Equus caballus CD5L, CD5 molecule like [A0A9L0TP99]

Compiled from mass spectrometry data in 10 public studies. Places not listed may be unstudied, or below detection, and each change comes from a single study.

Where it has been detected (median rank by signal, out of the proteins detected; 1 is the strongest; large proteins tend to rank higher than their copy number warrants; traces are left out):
  synovial fluid: rank 99 of 670 (1 study)
  blood plasma: rank 62 of 110 (2 studies, 45 to 79)
  deep digital flexor tendon: rank 860 of 3900 (1 study)
  common digital extensor tendon: rank 900 of 3800 (1 study)
  superficial digital flexor tendon: rank 1100 of 4600 (1 study)
  left atrium: rank 1000 of 3100 (3 studies, 970 to 2700)
  left ventricle: rank 1200 of 2700 (1 study)
  articular cartilage: rank 1500 of 3000 (1 study)
  right atrium: rank 2000 of 3900 (2 studies, 890 to 3100)
  right ventricle: rank 2900 of 4600 (1 study)

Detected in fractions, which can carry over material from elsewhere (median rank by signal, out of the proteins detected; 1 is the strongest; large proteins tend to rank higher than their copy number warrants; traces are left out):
  blood plasma, depleted of abundant proteins: rank 96 of 930 (1 study)
  synovial fluid, depleted of abundant proteins: rank 79 of 280 (1 study)